**sgut1 (SGT1 homolog, MIS12 kinetochore complex assembly cochaperone) in Danio rerio**

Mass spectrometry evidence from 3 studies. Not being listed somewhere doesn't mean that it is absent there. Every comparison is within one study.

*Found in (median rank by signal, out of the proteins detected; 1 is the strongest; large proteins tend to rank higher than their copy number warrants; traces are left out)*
- ventricle: rank 1400 of 5000 (1 study)
- atrium: rank 1700 of 5300 (1 study)
- embryo: rank 2600 of 7700 (1 study)
- larval trunk: rank 2500 of 5700 (1 study)